Rhodotorula toruloides RHTO_03558 Proteophosphoglycan ppg4 [M7WIH9]

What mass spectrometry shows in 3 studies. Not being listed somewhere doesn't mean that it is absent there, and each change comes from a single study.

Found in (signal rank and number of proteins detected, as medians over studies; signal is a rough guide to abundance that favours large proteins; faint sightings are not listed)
- cultured cells | rank 800 of 2800 (3 studies, 650 to 1200)

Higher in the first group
- 120 h stationary phase vs 48 h exponential phase [Rhodotorula toruloides cells grown on xylose in batch bioreactors]: 8.5× (n=3)
- 168 h late stationary phase vs 48 h exponential phase [Rhodotorula toruloides cells grown on xylose in batch bioreactors]: 12× (n=3)
- nitrogen-limited phase vs exponential phase, on xylose [Rhodotorula toruloides CCT 7815 cells grown in batch bioreactors in chemically defined mineral medium]: 15× (n=2)

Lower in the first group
- xylose vs glucose as carbon source, exponential phase [Rhodotorula toruloides CCT 7815 cells grown in batch bioreactors in chemically defined mineral medium]: 5× (n=2)